# PPP1R16A – Alanine aminotransferase 1 in Sus scrofa

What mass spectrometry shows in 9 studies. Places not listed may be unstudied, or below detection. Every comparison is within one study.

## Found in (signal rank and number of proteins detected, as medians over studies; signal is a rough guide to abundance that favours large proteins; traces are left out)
- heart; no. 200 of 1400 (1 study)
- skeletal muscle; no. 460 of 3000 (1 study)
- fermented sausage (Sus scrofa with Lactococcus lactis); no. 430 of 1900 (1 study)
- heart; no. 570 of 2400 (1 study)
- vocal fold; no. 690 of 1600 (1 study)
- sperm; no. 720 of 1300 (1 study)
- caudate nucleus; no. 1700 of 5100 (1 study)
- cerebral cortex; no. 1700 of 4600 (1 study)
- pituitary gland; no. 3100 of 6400 (1 study)
- pancreatic ductal organoids; no. 5700 of 8300 (1 study)

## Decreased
- Duchenne muscular dystrophy model (DMD exon 52 deletion) vs wild type [skeletal muscle (tibialis cranialis) of 3.5-month-old pigs]: 2.4-fold (n=3)